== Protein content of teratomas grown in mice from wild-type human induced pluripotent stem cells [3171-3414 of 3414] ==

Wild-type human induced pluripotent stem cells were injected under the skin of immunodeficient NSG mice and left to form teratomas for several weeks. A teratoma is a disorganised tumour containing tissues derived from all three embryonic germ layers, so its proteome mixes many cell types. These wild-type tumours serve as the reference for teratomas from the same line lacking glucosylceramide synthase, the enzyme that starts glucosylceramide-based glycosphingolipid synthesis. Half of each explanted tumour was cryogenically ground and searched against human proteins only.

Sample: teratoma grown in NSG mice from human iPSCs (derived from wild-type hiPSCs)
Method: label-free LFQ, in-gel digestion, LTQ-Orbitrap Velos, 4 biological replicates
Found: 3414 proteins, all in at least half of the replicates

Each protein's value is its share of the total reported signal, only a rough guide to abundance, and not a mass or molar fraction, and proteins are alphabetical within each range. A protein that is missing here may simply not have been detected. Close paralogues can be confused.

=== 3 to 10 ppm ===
AAK1, AP2-associated protein kinase 1 [Q2M2I8]
AAMP, Angio-associated migratory cell protein [Q13685]
AARS2, Alanine--tRNA ligase, mitochondrial [Q5JTZ9]
AASS, Alpha-aminoadipic semialdehyde synthase, mitochondrial [Q9UDR5]
ACSS3, Acyl-CoA synthetase short-chain family member 3, mitochondrial [Q9H6R3]
ADGRA2, Adhesion G protein-coupled receptor A2 [Q96PE1]
AGFG1, Arf-GAP domain and FG repeat-containing protein 1 [P52594]
AHDC1, Transcription factor Gibbin [Q5TGY3]
ALG2, Alpha-1,3/1,6-mannosyltransferase ALG2 [Q9H553]
ANKHD1, Ankyrin repeat and KH domain-containing protein 1 [Q8IWZ3]
ANKRD17, Ankyrin repeat domain-containing protein 17 [O75179]
ANKRD46, Ankyrin repeat domain-containing protein 46 [Q86W74]
AP3S2, AP-3 complex subunit sigma-2 [P59780]
APOA1, Apolipoprotein A-I [P02647]
ARHGAP17, Rho GTPase-activating protein 17 [Q68EM7]
ARIH2, E3 ubiquitin-protein ligase ARIH2 [O95376]
ARVCF, Splicing regulator ARVCF [O00192]
ATRN, Attractin [O75882]
AURKB, Aurora kinase B [Q96GD4]
BICD2, Protein bicaudal D homolog 2 [Q8TD16]
BLOC1S2, Biogenesis of lysosome-related organelles complex 1 subunit 2 [Q6QNY1]
BMS1, Ribosome biogenesis protein BMS1 homolog [Q14692]
BOD1L1, Biorientation of chromosomes in cell division protein 1-like 1 [Q8NFC6]
BRK1, Protein BRICK1 [Q8WUW1]
C1QTNF5, Complement C1q tumor necrosis factor-related protein 5 [Q9BXJ0]
CA8, Carbonic anhydrase-related protein [P35219]
CD109, CD109 antigen [Q6YHK3]
CDC23, Cell division cycle protein 23 homolog [Q9UJX2]
CDK9, Cyclin-dependent kinase 9 [P50750]
CDR2, Cerebellar degeneration-related protein 2 [Q01850]
CHTF18, Chromosome transmission fidelity protein 18 homolog [Q8WVB6]
CLIC3, Chloride intracellular channel protein 3 [O95833]
CNOT10, CCR4-NOT transcription complex subunit 10 [Q9H9A5]
COQ3, Ubiquinone biosynthesis O-methyltransferase, mitochondrial [Q9NZJ6]
CPVL, Probable serine carboxypeptidase CPVL [Q9H3G5]
CREBBP, CREB-binding protein [Q92793]
CTSH, Pro-cathepsin H [P09668]
CUX1, Homeobox protein cut-like 1 [P39880]
DCC, Netrin receptor DCC [P43146]
DENR, Density-regulated protein [O43583]
DIDO1, Death-inducer obliterator 1 [Q9BTC0]
DIP2B, Disco-interacting protein 2 homolog B [Q9P265]
DMXL2, DmX-like protein 2 [Q8TDJ6]
DNAAF5, Dynein axonemal assembly factor 5 [Q86Y56]
EFEMP1, EGF-containing fibulin-like extracellular matrix protein 1 [Q12805]
EFNB3, Ephrin-B3 [Q15768]
EPHA2, Ephrin type-A receptor 2 [P29317]
ERI1, 3'-5' exoribonuclease 1 [Q8IV48]
F8A1, 40-kDa huntingtin-associated protein [P23610]
FAM120B, Constitutive coactivator of peroxisome proliferator-activated receptor gamma [Q96EK7]
FAT4, Protocadherin Fat 4 [Q6V0I7]
FBLIM1, Filamin-binding LIM protein 1 [Q8WUP2]
FBXW11, F-box/WD repeat-containing protein 11 [Q9UKB1]
FMNL2, Formin-like protein 2 [Q96PY5]
FXR2, RNA-binding protein FXR2 [P51116]
GAK, Cyclin-G-associated kinase [O14976]
GALNS, N-acetylgalactosamine-6-sulfatase [P34059]
GAP43, Neuromodulin [P17677]
GDAP1L1, Ganglioside-induced differentiation-associated protein 1-like 1 [Q96MZ0]
GEMIN4, Gem-associated protein 4 [P57678]
GEMIN6, Gem-associated protein 6 [Q8WXD5]
GFPT2, Glutamine--fructose-6-phosphate aminotransferase [isomerizing] 2 [O94808]
GGCX, Vitamin K-dependent gamma-carboxylase [P38435]
GLDC, Glycine dehydrogenase (decarboxylating), mitochondrial [P23378]
GNL2, Nucleolar GTP-binding protein 2 [Q13823]
GOLGA4, Golgin subfamily A member 4 [Q13439]
HDAC6, Protein deacetylase HDAC6 [Q9UBN7]
HECTD4, Probable E3 ubiquitin-protein ligase HECTD4 [Q9Y4D8]
HERC4, Probable E3 ubiquitin-protein ligase HERC4 [Q5GLZ8]
HMCN1, Hemicentin-1 [Q96RW7]
HS1BP3, HCLS1-binding protein 3 [Q53T59]
HTATSF1, 17S U2 SnRNP complex component HTATSF1 [O43719]
HYPK, Huntingtin-interacting protein K [Q9NX55]
IFT122, Intraflagellar transport protein 122 homolog [Q9HBG6]
IGSF3, Immunoglobulin superfamily member 3 [O75054]
IKBKG, NF-kappa-B essential modulator [Q9Y6K9]
INTS11, Integrator complex subunit 11 [Q5TA45]
INTS2, Integrator complex subunit 2 [Q9H0H0]
IQSEC1, IQ motif and SEC7 domain-containing protein 1 [Q6DN90]
ITGA2, Integrin alpha-2 [P17301]
ITGB5, Integrin beta-5 [P18084]
ITM2C, Integral membrane protein 2C [Q9NQX7]
ITPR2, Inositol 1,4,5-trisphosphate-gated calcium channel ITPR2 [Q14571]
ITSN1, Intersectin-1 [Q15811]
JUND, Transcription factor JunD [P17535]
KCMF1, E3 ubiquitin-protein ligase KCMF1 [Q9P0J7]
KCTD15, BTB/POZ domain-containing protein KCTD15 [Q96SI1]
KIAA1217, Sickle tail protein homolog [Q5T5P2]
L1CAM, Neural cell adhesion molecule L1 [P32004]
L1TD1, LINE-1 type transposase domain-containing protein 1 [Q5T7N2]
L2HGDH, L-2-hydroxyglutarate dehydrogenase, mitochondrial [Q9H9P8]
LEMD3, Inner nuclear membrane protein Man1 [Q9Y2U8]
LRRC20, Leucine-rich repeat-containing protein 20 [Q8TCA0]
MAD1L1, Mitotic spindle assembly checkpoint protein MAD1 [Q9Y6D9]
MAN2A1, Alpha-mannosidase 2 [Q16706]
MAN2C1, Alpha-mannosidase 2C1 [Q9NTJ4]
MAOA, Amine oxidase [flavin-containing] A [P21397]
MAP4K4/MINK1, Mitogen-activated protein kinase kinase kinase kinase 4 [O95819]
MAP7D1, MAP7 domain-containing protein 1 [Q3KQU3]
MATN4, Matrilin-4 [O95460]
MBLAC2, Acyl-coenzyme A thioesterase MBLAC2 [Q68D91]
MED1, Mediator of RNA polymerase II transcription subunit 1 [Q15648]
MIF4GD, MIF4G domain-containing protein [A9UHW6]
MPPED2, Metallophosphoesterase MPPED2 [Q15777]
MRPL19, Large ribosomal subunit protein bL19m [P49406]
MRPL46, Large ribosomal subunit protein mL46 [Q9H2W6]
MRPS24, Small ribosomal subunit protein uS3m [Q96EL2]
MRPS25, Small ribosomal subunit protein mS25 [P82663]
MSANTD2, Myb/SANT-like DNA-binding domain-containing protein 2 [Q6P1R3]
MSRB2, Methionine-R-sulfoxide reductase B2, mitochondrial [Q9Y3D2]
MTMR1, Phosphatidylinositol-3-phosphate phosphatase MTMR1 [Q13613]
MXRA7, Matrix-remodeling-associated protein 7 [P84157]
MYD88, Myeloid differentiation primary response protein MyD88 [Q99836]
MYO1E, Unconventional myosin-Ie [Q12965]
MYO5A, Unconventional myosin-Va [Q9Y4I1]
MZT2A/MZT2B, Mitotic-spindle organizing protein 2A [Q6P582]
NELL2, Protein kinase C-binding protein NELL2 [Q99435]
NFKB1, Nuclear factor NF-kappa-B p105 subunit [P19838]
NFS1, Cysteine desulfurase [Q9Y697]
NLE1, Notchless protein homolog 1 [Q9NVX2]
NOC4L, Nucleolar complex protein 4 homolog [Q9BVI4]
NR2C2, Nuclear receptor subfamily 2 group C member 2 [P49116]
NRP2, Neuropilin-2 [O60462]
NSA2, Ribosome biogenesis protein NSA2 homolog [O95478]
NT5C3A, Cytosolic 5'-nucleotidase 3A [Q9H0P0]
NUB1, NEDD8 ultimate buster 1 [Q9Y5A7]
OCRL, Inositol polyphosphate 5-phosphatase OCRL [Q01968]
OGFOD3, 2-oxoglutarate and iron-dependent oxygenase domain-containing protein 3 [Q6PK18]
PAWR, PRKC apoptosis WT1 regulator protein [Q96IZ0]
PBX2, Pre-B-cell leukemia transcription factor 2 [P40425]
PCDHGB6, Protocadherin gamma-B6 [Q9Y5F9]
PCIF1, mRNA (2'-O-methyladenosine-N(6)-)-methyltransferase [Q9H4Z3]
PCM1, Pericentriolar material 1 protein [Q15154]
PES1, Pescadillo homolog [O00541]
PHIP, PH-interacting protein [Q8WWQ0]
PHKB, Phosphorylase b kinase regulatory subunit beta [Q93100]
PIP4P1, Type 1 phosphatidylinositol 4,5-bisphosphate 4-phosphatase [Q86T03]
PIP5K1A, Phosphatidylinositol 4-phosphate 5-kinase type-1 alpha [Q99755]
PKN1, Serine/threonine-protein kinase N1 [Q16512]
PKP2, Plakophilin-2 [Q99959]
PMF1, Polyamine-modulated factor 1 [Q6P1K2]
POLD3, DNA polymerase delta subunit 3 [Q15054]
POLR1A, DNA-directed RNA polymerase I subunit RPA1 [O95602]
POLR3B, DNA-directed RNA polymerase III subunit RPC2 [Q9NW08]
PPFIA1, Liprin-alpha-1 [Q13136]
PPIE, Peptidyl-prolyl cis-trans isomerase E [Q9UNP9]
PPIG, Peptidyl-prolyl cis-trans isomerase G [Q13427]
PPIL4, Peptidyl-prolyl cis-trans isomerase-like 4 [Q8WUA2]
PPP2R5C, Serine/threonine-protein phosphatase 2A 56 kDa regulatory subunit gamma isoform [Q13362]
PPWD1, Peptidylprolyl isomerase domain and WD repeat-containing protein 1 [Q96BP3]
PRCP, Lysosomal Pro-X carboxypeptidase [P42785]
PRKCI, Protein kinase C iota type [P41743]
PRPF40B, Pre-mRNA-processing factor 40 homolog B [Q6NWY9]
PRRC2A, Protein PRRC2A [P48634]
PSME4, Proteasome activator complex subunit 4 [Q14997]
PUM2, Pumilio homolog 2 [Q8TB72]
QRICH1, Transcriptional regulator QRICH1 [Q2TAL8]
QTRT2, Queuine tRNA-ribosyltransferase accessory subunit 2 [Q9H974]
RAB12, Ras-related protein Rab-12 [Q6IQ22]
RAB25, Ras-related protein Rab-25 [P57735]
RB1, Retinoblastoma-associated protein [P06400]
RBPJ, Recombining binding protein suppressor of hairless [Q06330]
RBPMS2, RNA-binding protein with multiple splicing 2 [Q6ZRY4]
RCOR1, REST corepressor 1 [Q9UKL0]
RFK, Riboflavin kinase [Q969G6]
RFX1, MHC class II regulatory factor RFX1 [P22670]
RING1, E3 ubiquitin-protein ligase RING1 [Q06587]
RMND1, Required for meiotic nuclear division protein 1 homolog [Q9NWS8]
RTN1, Reticulon-1 [Q16799]
SBF1, Myotubularin-related protein 5 [O95248]
SCAF1, Splicing factor, arginine/serine-rich 19 [Q9H7N4]
SDF4, 45 kDa calcium-binding protein [Q9BRK5]
SESTD1, SEC14 domain and spectrin repeat-containing protein 1 [Q86VW0]
SETD1A, Histone-lysine N-methyltransferase SETD1A [O15047]
SFRP2, Secreted frizzled-related protein 2 [Q96HF1]
SIKE1, Suppressor of IKBKE 1 [Q9BRV8]
SIRPB1/SIRPA, Signal-regulatory protein beta-1 [O00241]
SLC25A15, Mitochondrial ornithine transporter 1 [Q9Y619]
SMARCD3, SWI/SNF-related matrix-associated actin-dependent regulator of chromatin subfamily D member 3 [Q6STE5]
SMG1, Serine/threonine-protein kinase SMG1 [Q96Q15]
SMPD4, Sphingomyelin phosphodiesterase 4 [Q9NXE4]
SMUG1, Single-strand selective monofunctional uracil DNA glycosylase [Q53HV7]
SORCS2, VPS10 domain-containing receptor SorCS2 [Q96PQ0]
SOS1, Son of sevenless homolog 1 [Q07889]
SPRYD7, SPRY domain-containing protein 7 [Q5W111]
SRBD1, S1 RNA-binding domain-containing protein 1 [Q8N5C6]
STAG1, Cohesin subunit SA-1 [Q8WVM7]
STAT5B, Signal transducer and activator of transcription 5B [P51692]
STK24, Serine/threonine-protein kinase 24 [Q9Y6E0]
SYF2, Pre-mRNA-splicing factor SYF2 [O95926]
TAMM41, Phosphatidate cytidylyltransferase, mitochondrial [Q96BW9]
TASOR, Protein TASOR [Q9UK61]
TCAF1, TRPM8 channel-associated factor 1 [Q9Y4C2]
TM9SF3, Transmembrane 9 superfamily member 3 [Q9HD45]
TMX3, Protein disulfide-isomerase TMX3 [Q96JJ7]
TRAPPC11, Trafficking protein particle complex subunit 11 [Q7Z392]
TRAPPC6B, Trafficking protein particle complex subunit 6B [Q86SZ2]
TRMT5, tRNA (guanine(37)-N(1))-methyltransferase [Q32P41]
TRUB1, Pseudouridylate synthase TRUB1 [Q8WWH5]
TSR1, Pre-rRNA-processing protein TSR1 homolog [Q2NL82]
TTC28, Tetratricopeptide repeat protein 28 [Q96AY4]
TXLNA, Alpha-taxilin [P40222]
UACA, Uveal autoantigen with coiled-coil domains and ankyrin repeats [Q9BZF9]
UBE3C, Ubiquitin-protein ligase E3C [Q15386]
UFSP2, Ufm1-specific protease 2 [Q9NUQ7]
USP19, Ubiquitin carboxyl-terminal hydrolase 19 [O94966]
UTP15, U3 small nucleolar RNA-associated protein 15 homolog [Q8TED0]
UXT, Protein UXT [Q9UBK9]
VPS11, Vacuolar protein sorting-associated protein 11 homolog [Q9H270]
VPS13C, Intermembrane lipid transfer protein VPS13C [Q709C8]
WAPL, Wings apart-like protein homolog [Q7Z5K2]
WDR3, WD repeat-containing protein 3 [Q9UNX4]
WDR37, WD repeat-containing protein 37 [Q9Y2I8]
WDR70, WD repeat-containing protein 70 [Q9NW82]
WIZ, Protein Wiz [O95785]
XPC, DNA repair protein complementing XP-C cells [Q01831]
YY1, Transcriptional repressor protein YY1 [P25490]
ZC2HC1A, Zinc finger C2HC domain-containing protein 1A [Q96GY0]
ZNF148, Zinc finger protein 148 [Q9UQR1]
ZNF346, Zinc finger protein 346 [Q9UL40]
ZNF521, Zinc finger protein 521 [Q96K83]
ZZEF1, Zinc finger ZZ-type and EF-hand domain-containing protein 1 [O43149]

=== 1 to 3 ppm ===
AKAP8, A-kinase anchor protein 8 [O43823]
KRT13, Keratin, type I cytoskeletal 13 [P13646]
MAGED1, Melanoma-associated antigen D1 [Q9Y5V3]
SACS, Sacsin [Q9NZJ4]
SBSN, Suprabasin [Q6UWP8]
STXBP3, Syntaxin-binding protein 3 [O00186]
THOC5, THO complex subunit 5 [Q13769]
URB1, Nucleolar pre-ribosomal-associated protein 1 [O60287]
VIL1, Villin-1 [P09327]
WBP2, WW domain-binding protein 2 [Q969T9]
WDR48, WD repeat-containing protein 48 [Q8TAF3]

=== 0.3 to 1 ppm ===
AFP, Alpha-fetoprotein [P02771]
ANKS1A, Ankyrin repeat and SAM domain-containing protein 1A [Q92625]
CTTNBP2NL, CTTNBP2 N-terminal-like protein [Q9P2B4]
FKBP15, FK506-binding protein 15 [Q5T1M5]
RABEP2, Rab GTPase-binding effector protein 2 [Q9H5N1]
TBK1, Serine/threonine-protein kinase TBK1 [Q9UHD2]
UTP6, U3 small nucleolar RNA-associated protein 6 homolog [Q9NYH9]
WDR44, WD repeat-containing protein 44 [Q5JSH3]

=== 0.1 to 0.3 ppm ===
LRRFIP1, Leucine-rich repeat flightless-interacting protein 1 [Q32MZ4]
SBNO1, Protein strawberry notch homolog 1 [A3KN83]
ZFC3H1, Zinc finger C3H1 domain-containing protein [O60293]